**MGAL_10B048341 – Adenylyl cyclase-associated protein, Mytilus galloprovincialis [A0A8B6HDD1]**

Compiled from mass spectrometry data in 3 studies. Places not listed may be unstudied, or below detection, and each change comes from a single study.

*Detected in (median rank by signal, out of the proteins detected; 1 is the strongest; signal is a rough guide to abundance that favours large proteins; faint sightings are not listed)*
hemocytes	#440 of 1100 (1 study)
gill	#1200 of 3600 (1 study)
oocytes	#1700 of 2700 (1 study)